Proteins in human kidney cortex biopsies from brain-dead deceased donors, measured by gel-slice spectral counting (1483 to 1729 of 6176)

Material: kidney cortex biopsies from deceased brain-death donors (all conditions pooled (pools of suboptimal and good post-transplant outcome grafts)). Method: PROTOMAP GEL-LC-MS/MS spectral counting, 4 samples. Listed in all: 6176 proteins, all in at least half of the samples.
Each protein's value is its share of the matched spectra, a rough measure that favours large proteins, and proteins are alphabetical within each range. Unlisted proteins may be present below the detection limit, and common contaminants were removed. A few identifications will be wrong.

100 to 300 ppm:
A1BG [P04217]; ACAT2 [Q9BWD1]; ACBD3 [Q9H3P7]; ACOT9 [Q9Y305]; ACP1 [P24666]; ADAM10 [O14672]; AIMP1 [Q12904]; AKAP9 [Q99996]; ALYREF [Q86V81]; AMN [Q9BXJ7]; ANO6 [Q4KMQ2]; AP3M1 [Q9Y2T2]; ARPC5 [O15511]; ASPDH [A6ND91]; ATL3 [Q6DD88].
ATP13A1 [Q9HD20]; ATP5F1E [P56381]; ATP5IF1 [Q9UII2]; ATP6V1F [Q16864]; BAIAP2 [Q9UQB8]; BCL2L13 [Q9BXK5]; BLVRA [P53004]; C1QBP [Q07021]; CA1 [P00915]; CAMK2D [Q13557]; CAPRIN1 [Q14444]; CAV1 [Q03135]; CCDC47 [Q96A33]; CD109 [Q6YHK3]; CD163 [Q86VB7].
CDH1 [P12830]; CDH6 [P55285]; CLIP1 [P30622]; CLTA [P09496]; CLTB [P09497]; CNOT1 [A5YKK6]; COMTD1 [Q86VU5]; COPE [O14579]; COPS4 [Q9BT78]; COX7A2 [P14406]; CPQ [Q9Y646]; CSPG4 [Q6UVK1]; CUL2 [Q13617]; CUTA [O60888]; CYB5B [O43169].
CYP4F2 [P78329]; DDOST [P39656]; DECR2 [Q9NUI1]; DERA [Q9Y315]; DHRS7B [Q6IAN0]; DHX30 [Q7L2E3]; DIABLO [Q9NR28]; DNAJA1 [P31689]; DUSP3 [P51452]; DYNLRB1 [Q9NP97]; EEF1B2 [P24534]; EIF3D [O15371]; EIF3F [O00303]; ELAVL1 [Q15717]; EMD [P50402].
EML2 [O95834]; ENG [P17813]; ENOSF1 [Q7L5Y1]; ERAP1 [Q9NZ08]; ERP44 [Q9BS26]; ETHE1 [O95571]; EXOC4 [Q96A65]; FARSA [Q9Y285]; FBL [P22087]; FBLN1 [P23142]; FCSK [Q8N0W3]; FGD4 [Q96M96]; FLNC [Q14315]; FN3K [Q9H479]; FUBP3 [Q96I24].
FUS [P35637]; FXYD2 [P54710]; FYCO1 [Q9BQS8]; G3BP1 [Q13283]; GALK2 [Q01415]; GAMT [Q14353]; GBP1 [P32455]; GCLC [P48506]; GGCT [O75223]; GLA [P06280]; GMFB [P60983]; GMPR2 [Q9P2T1]; GNAQ [P50148]; GNB1 [P62873]; GRPEL1 [Q9HAV7].
HDHD2 [Q9H0R4]; HEBP1 [Q9NRV9]; HNRNPAB [Q99729]; ICAM1 [P05362]; IGKV2D-26 [A0A0A0MRZ7]; IMPA1 [P29218]; INF2 [Q27J81]; IPO4 [Q8TEX9]; ITGA3 [P26006]; KLC4 [Q9NSK0]; LGALS2 [P05162]; LHPP [Q9H008]; LIMS1 [P48059]; LIN7C [Q9NUP9]; LRRFIP1 [Q32MZ4].
MACROD1 [Q9BQ69]; MAN2C1 [Q9NTJ4]; MAP1S [Q66K74]; MIA3 [Q5JRA6]; MIPEP [Q99797]; MON2 [Q7Z3U7]; MPV17 [P39210]; MRC2 [Q9UBG0]; MRPL12 [P52815]; MRPL24 [Q96A35]; MRPS9 [P82933]; MT-CO3 [P00414]; MTAP [Q13126]; NAA15 [Q9BXJ9]; NADK2 [Q4G0N4].
NAXD [Q8IW45]; NBAS [A2RRP1]; NDUFB3 [O43676]; NDUFB8 [O95169]; NDUFC2 [O95298]; NDUFS4 [O43181]; NDUFS6 [O75380]; NFS1 [Q9Y697]; NHLRC2 [Q8NBF2]; NIT1 [Q86X76]; NUDC [Q9Y266]; NUP93 [Q8N1F7]; OLA1 [Q9NTK5]; PAFAH1B2 [P68402]; PAK2 [Q13177].
PAPLN [O95428]; PAPSS2 [O95340]; PATJ [Q8NI35]; PCMT1 [P22061]; PDCD6 [O75340]; PDHX [O00330]; PDK3 [Q15120]; PDZK1IP1 [Q13113]; PECAM1 [P16284]; PFAS [O15067]; PFN2 [P35080]; PGM5 [Q15124]; PHYH [O14832]; PIN1 [Q13526]; PLGRKT [Q9HBL7].
POLR2A [P24928]; POLR2B [P30876]; PPP1R21 [Q6ZMI0]; PRKAG1 [P54619]; PRMT5 [O14744]; PRPF19 [Q9UMS4]; PRPS2 [P11908]; PSMA5 [P28066]; PSMB3 [P49720]; PSMB7 [Q99436]; PSMD5 [Q16401]; PSMD6 [Q15008]; PSMD7 [P51665]; PSMD9 [O00233]; PTCD3 [Q96EY7].
PURA [Q00577]; PXN [P49023]; PYGL [P06737]; RAB18 [Q9NP72]; RAB1B [Q9H0U4]; RAB35 [Q15286]; RAB3GAP2 [Q9H2M9]; RAB8A [P61006]; RAD23B [P54727]; RALY [Q9UKM9]; RDH13 [Q8NBN7]; RER1 [O15258]; RNASE2 [P10153]; RPA1 [P27694]; RPL21 [P46778].
RPL22 [P35268]; RPL35 [P42766]; RPLP2 [P05387]; RPS26 [P62854]; RPS6KA3 [P51812]; RRAS2 [P62070]; RUFY1 [Q96T51]; S100A8 [P05109]; SAR1B [Q9Y6B6]; SDHD [O14521]; SEC23IP [Q9Y6Y8]; SERPINA5 [P05154]; SET [Q01105]; SF1 [Q15637]; SHTN1 [A0MZ66].
SKIC2 [Q15477]; SLC2A2 [P11168]; SLC2A5 [P22732]; SLIRP [Q9GZT3]; SMARCA5 [O60264]; SMARCC2 [Q8TAQ2]; SNRNP70 [P08621]; SNRPA1 [P09661]; SNX1 [Q13596]; SNX4 [O95219]; SNX9 [Q9Y5X1]; SORL1 [Q92673]; SPATA20 [Q8TB22]; SRP68 [Q9UHB9]; SRP9 [P49458].
SRPRB [Q9Y5M8]; STAT5B [P51692]; STRAP [Q9Y3F4]; STRN [O43815]; STT3B [Q8TCJ2]; SUPV3L1 [Q8IYB8]; TARDBP [Q13148]; TBCD [Q9BTW9]; TES [Q9UGI8]; TFRC [P02786]; THEM6 [Q8WUY1]; THNSL1 [Q8IYQ7]; THYN1 [Q9P016]; TIMM13 [Q9Y5L4]; TM9SF3 [Q9HD45].
TMED2 [Q15363]; TMED4 [Q7Z7H5]; TMEM205 [Q6UW68]; TMEM33 [P57088]; TMEM43 [Q9BTV4]; TPD52 [P55327]; TPPP3 [Q9BW30]; TRIOBP [Q9H2D6]; TUBB2B [Q9BVA1]; TYMP [P19971]; UACA [Q9BZF9]; UBE2L3 [P68036]; UBE2V1 [Q13404]; UBTF [P17480]; UCHL3 [P15374].
UPB1 [Q9UBR1]; UQCR10 [Q9UDW1]; USP7 [Q93009]; VAMP3 [Q15836]; VPS25 [Q9BRG1]; VPS29 [Q9UBQ0]; VPS52 [Q8N1B4].